## Protein content of human normal colon tissue adjacent to colorectal tumors [1-311 of 4362]

Tissue taken from beside surgically removed colorectal tumors in untreated patients with resectable cancer was rinsed in buffered saline, lysed in detergent buffer and analysed by label-free shotgun proteomics. Such adjacent tissue is routinely used as the non-cancerous reference for the tumor from the same patient.

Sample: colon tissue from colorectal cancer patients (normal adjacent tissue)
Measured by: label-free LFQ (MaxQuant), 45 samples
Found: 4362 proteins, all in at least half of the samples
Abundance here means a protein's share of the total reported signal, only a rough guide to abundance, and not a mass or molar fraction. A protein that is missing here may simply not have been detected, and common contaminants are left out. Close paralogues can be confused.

| rank | gene name | description | share (ppm) | seen in |
| --- | --- | --- | --- | --- |
| 1 | HBB | Hemoglobin subunit beta | 20000 | 45/45 |
| 2 | HBA1 | Hemoglobin subunit alpha | 14000 | 45/45 |
| 3 | ACTB | Actin, cytoplasmic 1 | 13000 | 45/45 |
| 4 | H4C1 | Histone H4 | 11000 | 45/45 |
| 5 | H2AC20/H2AC18/H2AC14/… | Histone H2A type 2-C | 10000 | 45/45 |
| 6 | SERPINA1 | Alpha-1-antitrypsin | 7700 | 45/45 |
| 7 | IGHG1 | Immunoglobulin gamma-1 heavy chain | 5900 | 45/45 |
| 8 | P0DOX2 | Immunoglobulin alpha-2 heavy chain | 5800 | 45/45 |
| 9 | LMNA | Prelamin-A/C | 5600 | 45/45 |
| 10 | VIM | Vimentin | 5400 | 45/45 |
| 11 | NDRG3 | Protein NDRG3 | 5300 | 45/45 |
| 12 | LGALS4 | Galectin-4 | 4800 | 45/45 |
| 13 | IGHA1 | Immunoglobulin heavy constant alpha 1 | 4800 | 45/45 |
| 14 | TPI1 | Triosephosphate isomerase | 4700 | 45/45 |
| 15 | TXN | Thioredoxin | 4500 | 45/45 |
| 16 | CA1 | Carbonic anhydrase 1 | 4500 | 45/45 |
| 17 | S100A6 | Protein S100-A6 | 4500 | 45/45 |
| 18 | GAPDH | Glyceraldehyde-3-phosphate dehydrogenase | 4500 | 45/45 |
| 19 | FABP1 | Fatty acid-binding protein, liver | 4500 | 45/45 |
| 20 | RPS27A/UBB/UBC | Ubiquitin-ribosomal protein eS31 fusion protein | 4200 | 45/45 |
| 21 | PFN1 | Profilin-1 | 4100 | 45/45 |
| 22 | EEF1A1/EEF1A1P5 | Elongation factor 1-alpha 1 | 4000 | 45/45 |
| 23 | P0DOX7 | Immunoglobulin kappa light chain | 3800 | 45/45 |
| 24 | TMSB4X | Thymosin beta-4 | 3800 | 45/45 |
| 25 | HBD | Hemoglobin subunit delta | 3700 | 45/45 |
| 26 | H1-4 | Histone H1.4 | 3600 | 45/45 |
| 27 | HP | Haptoglobin | 3600 | 45/45 |
| 28 | LMAN1 | Protein ERGIC-53 | 3400 | 45/45 |
| 29 | ANXA2/ANXA2P2 | Annexin A2 | 3400 | 45/45 |
| 30 | AGR2 | Anterior gradient protein 2 homolog | 3400 | 45/45 |
| 31 | IGLL5/IGLC1 | Immunoglobulin lambda-1 light chain | 3300 | 45/45 |
| 32 | CKB | Creatine kinase B-type | 3300 | 45/45 |
| 33 | LUM | Lumican | 3200 | 45/45 |
| 34 | IGKC | Immunoglobulin kappa constant | 3200 | 45/45 |
| 35 | KRT18 | Keratin, type I cytoskeletal 18 | 3200 | 45/45 |
| 36 | CFL1 | Cofilin-1 | 3100 | 45/45 |
| 37 | TPM1 | Tropomyosin alpha-1 chain | 3100 | 45/45 |
| 38 | IGHG2 | Immunoglobulin heavy constant gamma 2 | 3000 | 45/45 |
| 39 | MYH11 | Myosin-11 | 3000 | 45/45 |
| 40 | YWHAZ | 14-3-3 protein zeta/delta | 2900 | 45/45 |
| 41 | PPIA | Peptidyl-prolyl cis-trans isomerase A | 2900 | 45/45 |
| 42 | ENO1 | Alpha-enolase | 2800 | 45/45 |
| 43 | FCGBP | IgGFc-binding protein | 2800 | 45/45 |
| 44 | MYL6 | Myosin light polypeptide 6 | 2800 | 45/45 |
| 45 | TF | Serotransferrin | 2700 | 45/45 |
| 46 | LGALS3 | Galectin-3 | 2700 | 45/45 |
| 47 | CALM3/CALM2/CALM1 | Calmodulin-3 | 2700 | 45/45 |
| 48 | APOA1 | Apolipoprotein A-I | 2600 | 45/45 |
| 49 | TUBB4B | Tubulin beta-4B chain | 2600 | 45/45 |
| 50 | H3-7 | Histone H3-7 | 2600 | 45/45 |
| 51 | ATP5F1B | ATP synthase F(1) complex subunit beta, mitochondrial | 2600 | 45/45 |
| 52 | ATP5F1A | ATP synthase F(1) complex subunit alpha, mitochondrial | 2500 | 45/45 |
| 53 | CA2 | Carbonic anhydrase 2 | 2400 | 45/45 |
| 54 | ADH1C | Alcohol dehydrogenase 1C | 2300 | 45/45 |
| 55 | PRDX1 | Peroxiredoxin-1 | 2300 | 45/45 |
| 56 | HSPA5 | Endoplasmic reticulum chaperone BiP | 2300 | 45/45 |
| 57 | CLCA1 | Calcium-activated chloride channel regulator 1 | 2300 | 45/45 |
| 58 | ALDOA | Fructose-bisphosphate aldolase A | 2300 | 45/45 |
| 59 | FLNA | Filamin-A | 2300 | 45/45 |
| 60 | TAGLN | Transgelin | 2300 | 45/45 |
| 61 | COL6A1 | Collagen alpha-1(VI) chain | 2200 | 45/45 |
| 62 | PDIA3 | Protein disulfide-isomerase A3 | 2200 | 45/45 |
| 63 | DCN | Decorin | 2200 | 45/45 |
| 64 | HSP90AB1 | Heat shock protein HSP 90-beta | 2100 | 45/45 |
| 65 | GATAD2A | Transcriptional repressor p66-alpha | 2100 | 44/45 |
| 66 | MDH2 | Malate dehydrogenase, mitochondrial | 2000 | 45/45 |
| 67 | MT-CO3 | Cytochrome c oxidase subunit 3 | 2000 | 45/45 |
| 68 | ACTN4 | Alpha-actinin-4 | 2000 | 45/45 |
| 69 | HSP90B1 | Endoplasmin | 2000 | 45/45 |
| 70 | MUC2 | Mucin-2 | 1900 | 45/45 |
| 71 | COL6A3 | Collagen alpha-3(VI) chain | 1900 | 45/45 |
| 72 | PKM | Pyruvate kinase PKM | 1900 | 45/45 |
| 73 | PGK1 | Phosphoglycerate kinase 1 | 1900 | 45/45 |
| 74 | SELENBP1 | Methanethiol oxidase | 1900 | 45/45 |
| 75 | COL6A2 | Collagen alpha-2(VI) chain | 1800 | 45/45 |
| 76 | PRDX2 | Peroxiredoxin-2 | 1800 | 45/45 |
| 77 | SFN | 14-3-3 protein sigma | 1800 | 45/45 |
| 78 | ANXA5 | Annexin A5 | 1800 | 45/45 |
| 79 | GSTP1 | Glutathione S-transferase P | 1800 | 45/45 |
| 80 | HSPA1B/HSPA1A | Heat shock 70 kDa protein 1B | 1800 | 45/45 |
| 81 | ACTG2 | Actin, gamma-enteric smooth muscle | 1800 | 45/45 |
| 82 | CALR | Calreticulin | 1800 | 45/45 |
| 83 | COL1A1 | Collagen alpha-1(I) chain | 1800 | 45/45 |
| 84 | H1-5 | Histone H1.5 | 1800 | 45/45 |
| 85 | HLA-C | HLA class I histocompatibility antigen, C alpha chain | 1800 | 45/45 |
| 86 | HSPD1 | 60 kDa heat shock protein, mitochondrial | 1700 | 45/45 |
| 87 | AHNAK | Neuroblast differentiation-associated protein AHNAK | 1700 | 45/45 |
| 88 | YWHAB | 14-3-3 protein beta/alpha | 1700 | 45/45 |
| 89 | HSPE1 | 10 kDa heat shock protein, mitochondrial | 1600 | 45/45 |
| 90 | HSPA8 | Heat shock cognate 71 kDa protein | 1600 | 45/45 |
| 91 | YWHAE | 14-3-3 protein epsilon | 1600 | 45/45 |
| 92 | HNRNPA1/HNRNPA1L2 | Heterogeneous nuclear ribonucleoprotein A1 | 1600 | 45/45 |
| 93 | ACTG1 | Actin, cytoplasmic 2 | 1600 | 42/45 |
| 94 | IDH1 | Isocitrate dehydrogenase [NADP] cytoplasmic | 1600 | 45/45 |
| 95 | CSRP1 | Cysteine and glycine-rich protein 1 | 1500 | 45/45 |
| 96 | TPM3 | Tropomyosin alpha-3 chain | 1500 | 45/45 |
| 97 | IGLC3/IGLC2 | Immunoglobulin lambda constant 3 | 1500 | 45/45 |
| 98 | HNRNPA2B1 | Heterogeneous nuclear ribonucleoproteins A2/B1 | 1500 | 45/45 |
| 99 | TUBB | Tubulin beta chain | 1500 | 45/45 |
| 100 | SOD1 | Superoxide dismutase [Cu-Zn] | 1500 | 45/45 |
| 101 | ARHGDIA | Rho GDP-dissociation inhibitor 1 | 1500 | 45/45 |
| 102 | LDHA | L-lactate dehydrogenase A chain | 1500 | 45/45 |
| 103 | B2M | Beta-2-microglobulin | 1500 | 45/45 |
| 104 | COX4I1 | Cytochrome c oxidase subunit 4 isoform 1, mitochondrial | 1500 | 45/45 |
| 105 | SLC25A5 | ADP/ATP translocase 2 | 1500 | 45/45 |
| 106 | MYH9 | Myosin-9 | 1500 | 45/45 |
| 107 | S100A11 | Protein S100-A11 | 1400 | 45/45 |
| 108 | TKT | Transketolase | 1400 | 45/45 |
| 109 | PRDX6 | Peroxiredoxin-6 | 1400 | 45/45 |
| 110 | MDH1 | Malate dehydrogenase, cytoplasmic | 1400 | 45/45 |
| 111 | IMMT | MICOS complex subunit MIC60 | 1400 | 45/45 |
| 112 | PEBP1 | Phosphatidylethanolamine-binding protein 1 | 1300 | 45/45 |
| 113 | SH3BGRL3 | SH3 domain-binding glutamic acid-rich-like protein 3 | 1300 | 45/45 |
| 114 | ORM1 | Alpha-1-acid glycoprotein 1 | 1300 | 45/45 |
| 115 | LGALS1 | Galectin-1 | 1300 | 45/45 |
| 116 | ALDH3A2 | Aldehyde dehydrogenase family 3 member A2 | 1300 | 45/45 |
| 117 | IGKV2D-29/IGKV2-29 | Immunoglobulin kappa variable 2D-29 | 1300 | 41/45 |
| 118 | CANX | Calnexin | 1300 | 45/45 |
| 119 | TXNDC5 | Thioredoxin domain-containing protein 5 | 1300 | 45/45 |
| 120 | MYL9 | Myosin regulatory light polypeptide 9 | 1300 | 45/45 |
| 121 | CLIC1 | Chloride intracellular channel protein 1 | 1300 | 45/45 |
| 122 | TTR | Transthyretin | 1300 | 45/45 |
| 123 | ZG16 | Zymogen granule membrane protein 16 | 1300 | 45/45 |
| 124 | MT-CO2 | Cytochrome c oxidase subunit 2 | 1300 | 45/45 |
| 125 | PRDX5 | Peroxiredoxin-5, mitochondrial | 1300 | 45/45 |
| 126 | TPSAB1/TPSB2 | Tryptase alpha/beta-1 | 1300 | 45/45 |
| 127 | IGKV3-20 | Immunoglobulin kappa variable 3-20 | 1300 | 45/45 |
| 128 | ATP1A1 | Sodium/potassium-transporting ATPase subunit alpha-1 | 1200 | 45/45 |
| 129 | HNRNPK | Heterogeneous nuclear ribonucleoprotein K | 1200 | 45/45 |
| 130 | APOA2 | Apolipoprotein A-II | 1200 | 45/45 |
| 131 | COX5A | Cytochrome c oxidase subunit 5A, mitochondrial | 1200 | 45/45 |
| 132 | TSPAN8 | Tetraspanin-8 | 1200 | 43/45 |
| 133 | HMGCS2 | Hydroxymethylglutaryl-CoA synthase, mitochondrial | 1200 | 45/45 |
| 134 | NPM1 | Nucleophosmin | 1200 | 45/45 |
| 135 | COX5B | Cytochrome c oxidase subunit 5B, mitochondrial | 1200 | 45/45 |
| 136 | HPX | Hemopexin | 1200 | 45/45 |
| 137 | ADH1B | All-trans-retinol dehydrogenase [NAD(+)] ADH1B | 1200 | 45/45 |
| 138 | HSP90AA1 | Heat shock protein HSP 90-alpha | 1200 | 45/45 |
| 139 | ARF1/ARF3 | ADP-ribosylation factor 1 | 1200 | 45/45 |
| 140 | P4HB | Protein disulfide-isomerase | 1200 | 45/45 |
| 141 | PGAM1 | Phosphoglycerate mutase 1 | 1200 | 45/45 |
| 142 | SERPINA3 | Alpha-1-antichymotrypsin | 1100 | 45/45 |
| 143 | TAGLN2 | Transgelin-2 | 1100 | 45/45 |
| 144 | LDHB | L-lactate dehydrogenase B chain | 1100 | 45/45 |
| 145 | PPIB | Peptidyl-prolyl cis-trans isomerase B | 1100 | 45/45 |
| 146 | SLC25A3 | Solute carrier family 25 member 3 | 1100 | 45/45 |
| 147 | TMSB10 | Thymosin beta-10 | 1100 | 41/45 |
| 148 | JCHAIN | Immunoglobulin J chain | 1100 | 45/45 |
| 149 | EEF2 | Elongation factor 2 | 1100 | 45/45 |
| 150 | ANXA1 | Annexin A1 | 1100 | 45/45 |
| 151 | UQCRC2 | Cytochrome b-c1 complex subunit 2, mitochondrial | 1100 | 45/45 |
| 152 | GPI | Glucose-6-phosphate isomerase | 1100 | 45/45 |
| 153 | CTSD | Cathepsin D | 1100 | 45/45 |
| 154 | HSPB1 | Heat shock protein beta-1 | 1100 | 45/45 |
| 155 | HMGB1/HMGB1P1 | High mobility group protein B1 | 1100 | 45/45 |
| 156 | CAD | Multifunctional protein CAD | 1100 | 45/45 |
| 157 | H1-0 | Histone H1.0 | 1100 | 45/45 |
| 158 | CAP1 | Adenylyl cyclase-associated protein 1 | 1100 | 45/45 |
| 159 | AOC3 | Amine oxidase [copper-containing] 3 | 1100 | 45/45 |
| 160 | EML4 | Echinoderm microtubule-associated protein-like 4 | 1100 | 45/45 |
| 161 | PDIA6 | Protein disulfide-isomerase A6 | 1100 | 45/45 |
| 162 | COX7A2 | Cytochrome c oxidase subunit 7A2, mitochondrial | 1100 | 41/45 |
| 163 | VCL | Vinculin | 1100 | 45/45 |
| 164 | CSTB | Cystatin-B | 1100 | 45/45 |
| 165 | SNX1 | Sorting nexin-1 | 1000 | 45/45 |
| 166 | RAN | GTP-binding nuclear protein Ran | 1000 | 45/45 |
| 167 | DES | Desmin | 1000 | 45/45 |
| 168 | RPLP2 | Large ribosomal subunit protein P2 | 1000 | 45/45 |
| 169 | RPSA | Small ribosomal subunit protein uS2 | 1000 | 45/45 |
| 170 | RAB1A | Ras-related protein Rab-1A | 1000 | 45/45 |
| 171 | CYCS | Cytochrome c | 1000 | 45/45 |
| 172 | DBI | Acyl-CoA-binding protein | 1000 | 45/45 |
| 173 | HADH | Hydroxyacyl-coenzyme A dehydrogenase, mitochondrial | 1000 | 45/45 |
| 174 | FABP5 | Fatty acid-binding protein 5 | 1000 | 45/45 |
| 175 | PHB2 | Prohibitin-2 | 990 | 45/45 |
| 176 | HNRNPU | Heterogeneous nuclear ribonucleoprotein U | 990 | 45/45 |
| 177 | PSME1 | Proteasome activator complex subunit 1 | 990 | 45/45 |
| 178 | IGHM | Immunoglobulin heavy constant mu | 990 | 45/45 |
| 179 | RPLP0/RPLP0P6 | Large ribosomal subunit protein uL10 | 990 | 45/45 |
| 180 | CYC1 | Cytochrome c1, heme protein, mitochondrial | 980 | 45/45 |
| 181 | SOD2 | Superoxide dismutase [Mn], mitochondrial | 980 | 45/45 |
| 182 | ATP5PB | ATP synthase peripheral stalk subunit b, mitochondrial | 970 | 45/45 |
| 183 | RPS3 | Small ribosomal subunit protein uS3 | 970 | 45/45 |
| 184 | PIGR | Polymeric immunoglobulin receptor | 960 | 45/45 |
| 185 | FGG | Fibrinogen gamma chain | 960 | 45/45 |
| 186 | VDAC1 | Non-selective voltage-gated ion channel VDAC1 | 960 | 45/45 |
| 187 | TST | Thiosulfate sulfurtransferase | 950 | 45/45 |
| 188 | S100A4 | Protein S100-A4 | 940 | 45/45 |
| 189 | RPLP1 | Large ribosomal subunit protein P1 | 940 | 40/45 |
| 190 | UGP2 | UTP--glucose-1-phosphate uridylyltransferase | 930 | 45/45 |
| 191 | HNRNPA3 | Heterogeneous nuclear ribonucleoprotein A3 | 930 | 45/45 |
| 192 | RPL4 | Large ribosomal subunit protein uL4 | 910 | 45/45 |
| 193 | SQOR | Sulfide:quinone oxidoreductase, mitochondrial | 910 | 45/45 |
| 194 | PYGB | Glycogen phosphorylase, brain form | 910 | 45/45 |
| 195 | HLA-A | HLA class I histocompatibility antigen, A alpha chain | 910 | 45/45 |
| 196 | COL14A1 | Collagen alpha-1(XIV) chain | 900 | 45/45 |
| 197 | CKAP4 | Cytoskeleton-associated protein 4 | 900 | 45/45 |
| 198 | RPS15A | Small ribosomal subunit protein uS8 | 900 | 45/45 |
| 199 | WDR1 | WD repeat-containing protein 1 | 900 | 45/45 |
| 200 | RAB6A | Ras-related protein Rab-6A | 900 | 45/45 |
| 201 | FH | Fumarate hydratase, mitochondrial | 890 | 45/45 |
| 202 | YWHAG | 14-3-3 protein gamma | 880 | 45/45 |
| 203 | ATP5PD | ATP synthase peripheral stalk subunit d, mitochondrial | 880 | 45/45 |
| 204 | VCP | Transitional endoplasmic reticulum ATPase | 880 | 45/45 |
| 205 | FBN1 | Fibrillin-1 | 880 | 45/45 |
| 206 | ANXA6 | Annexin A6 | 870 | 45/45 |
| 207 | SRI | Sorcin | 870 | 45/45 |
| 208 | PDIA4 | Protein disulfide-isomerase A4 | 860 | 45/45 |
| 209 | EPCAM | Epithelial cell adhesion molecule | 860 | 45/45 |
| 210 | MVP | Major vault protein | 860 | 45/45 |
| 211 | GNB1 | Guanine nucleotide-binding protein G(I)/G(S)/G(T) subunit beta-1 | 850 | 45/45 |
| 212 | CCAR1 | Cell division cycle and apoptosis regulator protein 1 | 840 | 45/45 |
| 213 | HADHA | Trifunctional enzyme subunit alpha, mitochondrial | 840 | 45/45 |
| 214 | NANS | N-acetylneuraminate-9-phosphate synthase | 840 | 45/45 |
| 215 | SUCLG2 | Succinate--CoA ligase [GDP-forming] subunit beta, mitochondrial | 840 | 45/45 |
| 216 | TPM4 | Tropomyosin alpha-4 chain | 840 | 45/45 |
| 217 | UQCRC1 | Cytochrome b-c1 complex subunit 1, mitochondrial | 840 | 45/45 |
| 218 | CDH17 | Cadherin-17 | 830 | 45/45 |
| 219 | VAPA | Vesicle-associated membrane protein-associated protein A | 830 | 45/45 |
| 220 | IDH2 | Isocitrate dehydrogenase [NADP], mitochondrial | 830 | 45/45 |
| 221 | PLEC | Plectin | 830 | 45/45 |
| 222 | PRDX3 | Thioredoxin-dependent peroxide reductase, mitochondrial | 830 | 45/45 |
| 223 | ANP32A | Acidic leucine-rich nuclear phosphoprotein 32 family member A | 830 | 45/45 |
| 224 | ACO2 | Aconitate hydratase, mitochondrial | 820 | 45/45 |
| 225 | MIF | Macrophage migration inhibitory factor | 820 | 45/45 |
| 226 | HSPG2 | Basement membrane-specific heparan sulfate proteoglycan core protein | 810 | 45/45 |
| 227 | HNRNPD | Heterogeneous nuclear ribonucleoprotein D0 | 810 | 45/45 |
| 228 | EIF5A/EIF5AL1 | Eukaryotic translation initiation factor 5A-1 | 810 | 45/45 |
| 229 | ETHE1 | Persulfide dioxygenase ETHE1, mitochondrial | 810 | 45/45 |
| 230 | FGA | Fibrinogen alpha chain | 810 | 45/45 |
| 231 | VDAC2 | Non-selective voltage-gated ion channel VDAC2 | 810 | 45/45 |
| 232 | IGLV1-51 | Immunoglobulin lambda variable 1-51 | 810 | 42/45 |
| 233 | RPL15 | Large ribosomal subunit protein eL15 | 810 | 45/45 |
| 234 | ACTN1 | Alpha-actinin-1 | 800 | 45/45 |
| 235 | ATP5MG | ATP synthase F(0) complex subunit g, mitochondrial | 800 | 45/45 |
| 236 | CKMT1A | Creatine kinase U-type, mitochondrial | 800 | 45/45 |
| 237 | ATP5F1D | ATP synthase F(1) complex subunit delta, mitochondrial | 800 | 45/45 |
| 238 | RPS18 | Small ribosomal subunit protein uS13 | 790 | 45/45 |
| 239 | BLVRB | Flavin reductase (NADPH) | 790 | 45/45 |
| 240 | HSPA9 | Stress-70 protein, mitochondrial | 780 | 45/45 |
| 241 | IQGAP1 | Ras GTPase-activating-like protein IQGAP1 | 770 | 45/45 |
| 242 | C3 | Complement C3 | 770 | 45/45 |
| 243 | UGDH | UDP-glucose 6-dehydrogenase | 760 | 45/45 |
| 244 | FGB | Fibrinogen beta chain | 760 | 45/45 |
| 245 | MSN | Moesin | 750 | 45/45 |
| 246 | A2M | Alpha-2-macroglobulin | 750 | 45/45 |
| 247 | CAV1 | Caveolin-1 | 750 | 45/45 |
| 248 | SUMO2/SUMO4 | Small ubiquitin-related modifier 2 | 740 | 39/45 |
| 249 | H2AZ2/H2AZ1 | Histone H2A.V | 740 | 45/45 |
| 250 | RTN4 | Reticulon-4 | 740 | 45/45 |
| 251 | CORO1A | Coronin-1A | 740 | 45/45 |
| 252 | AHSG | Alpha-2-HS-glycoprotein | 740 | 45/45 |
| 253 | MYH14 | Myosin-14 | 740 | 45/45 |
| 254 | PBXIP1 | Pre-B-cell leukemia transcription factor-interacting protein 1 | 730 | 45/45 |
| 255 | ENTPD1 | Ectonucleoside triphosphate diphosphohydrolase 1 | 730 | 45/45 |
| 256 | RPS19 | Small ribosomal subunit protein eS19 | 720 | 45/45 |
| 257 | MAOA | Amine oxidase [flavin-containing] A | 720 | 45/45 |
| 258 | SERPINB1 | Leukocyte elastase inhibitor | 720 | 45/45 |
| 259 | ATP5MK | ATP synthase F(0) complex subunit k, mitochondrial | 720 | 42/45 |
| 260 | CDC42 | Cell division control protein 42 homolog | 710 | 45/45 |
| 261 | COL1A2 | Collagen alpha-2(I) chain | 710 | 45/45 |
| 262 | TUFM | Elongation factor Tu, mitochondrial | 710 | 45/45 |
| 263 | RPS5 | Small ribosomal subunit protein uS7 | 710 | 45/45 |
| 264 | RPS14 | Small ribosomal subunit protein uS11 | 710 | 45/45 |
| 265 | PARK7 | Parkinson disease protein 7 | 700 | 45/45 |
| 266 | MAOB | Amine oxidase [flavin-containing] B | 700 | 45/45 |
| 267 | VIL1 | Villin-1 | 700 | 45/45 |
| 268 | NDUFS1 | NADH-ubiquinone oxidoreductase 75 kDa subunit, mitochondrial | 700 | 45/45 |
| 269 | RPL7A | Large ribosomal subunit protein eL8 | 700 | 45/45 |
| 270 | RPN1 | Dolichyl-diphosphooligosaccharide--protein glycosyltransferase subunit 1 | 690 | 45/45 |
| 271 | SET | Protein SET | 690 | 45/45 |
| 272 | YWHAQ | 14-3-3 protein theta | 690 | 45/45 |
| 273 | SCFD1 | Sec1 family domain-containing protein 1 | 680 | 45/45 |
| 274 | RAB11B | Ras-related protein Rab-11B | 680 | 45/45 |
| 275 | COX6B1 | Cytochrome c oxidase subunit 6B1 | 680 | 45/45 |
| 276 | ALDH2 | Aldehyde dehydrogenase, mitochondrial | 680 | 45/45 |
| 277 | GDI2 | Rab GDP dissociation inhibitor beta | 680 | 45/45 |
| 278 | TALDO1 | Transaldolase | 680 | 45/45 |
| 279 | RPS13 | Small ribosomal subunit protein uS15 | 680 | 45/45 |
| 280 | S100A10 | Protein S100-A10 | 670 | 45/45 |
| 281 | MYL12A/MYL12B | Myosin regulatory light chain 12A | 670 | 45/45 |
| 282 | HNRNPC | Heterogeneous nuclear ribonucleoproteins C1/C2 | 670 | 45/45 |
| 283 | COX6C | Cytochrome c oxidase subunit 6C | 660 | 44/45 |
| 284 | ALDH1A1 | Aldehyde dehydrogenase 1A1 | 660 | 45/45 |
| 285 | RNPEP | Aminopeptidase B | 660 | 45/45 |
| 286 | FHL1 | Four and a half LIM domains protein 1 | 660 | 45/45 |
| 287 | NMES1 | Normal mucosa of esophagus-specific gene 1 protein | 660 | 45/45 |
| 288 | CLTC | Clathrin heavy chain 1 | 660 | 45/45 |
| 289 | ARHGDIB | Rho GDP-dissociation inhibitor 2 | 650 | 45/45 |
| 290 | RPS3A | Small ribosomal subunit protein eS1 | 650 | 45/45 |
| 291 | RPL18 | Large ribosomal subunit protein eL18 | 650 | 45/45 |
| 292 | CS | Citrate synthase, mitochondrial | 650 | 45/45 |
| 293 | PTMA | Prothymosin alpha | 650 | 39/45 |
| 294 | EEF1G | Elongation factor 1-gamma | 650 | 45/45 |
| 295 | RPL28 | Large ribosomal subunit protein eL28 | 640 | 45/45 |
| 296 | HNRNPH1 | Heterogeneous nuclear ribonucleoprotein H | 640 | 45/45 |
| 297 | RPS25 | Small ribosomal subunit protein eS25 | 640 | 45/45 |
| 298 | FTH1 | Ferritin heavy chain | 640 | 45/45 |
| 299 | GPA33 | Cell surface A33 antigen | 640 | 44/45 |
| 300 | SPTAN1 | Spectrin alpha chain, non-erythrocytic 1 | 640 | 45/45 |
| 301 | FKBP1A | Peptidyl-prolyl cis-trans isomerase FKBP1A | 640 | 45/45 |
| 302 | DSTN | Destrin | 630 | 45/45 |
| 303 | FLNB | Filamin-B | 630 | 45/45 |
| 304 | ANXA4 | Annexin A4 | 630 | 45/45 |
| 305 | ATP1B1 | Sodium/potassium-transporting ATPase subunit beta-1 | 630 | 45/45 |
| 306 | CCT3 | T-complex protein 1 subunit gamma | 620 | 45/45 |
| 307 | PRKCSH | Glucosidase 2 subunit beta | 620 | 45/45 |
| 308 | TSPO | Translocator protein | 620 | 40/45 |
| 309 | RPL5 | Large ribosomal subunit protein uL18 | 620 | 45/45 |
| 310 | ARPC4 | Actin-related protein 2/3 complex subunit 4 | 620 | 45/45 |
| 311 | ACTR2 | Actin-related protein 2 | 620 | 45/45 |

Alongside actin, histones and glycolytic enzymes, the most abundant rows include proteins typical of colonic epithelium, such as galectin-4, liver-type fatty acid-binding protein, carbonic anhydrase 1, AGR2 and the goblet-cell protein FCGBP. Hemoglobin chains, haptoglobin, serotransferrin and many immunoglobulins rank high because the tissue keeps residual blood and mucosal plasma cells. Smooth-muscle myosin-11 and stromal lumican point to contributions from the gut wall.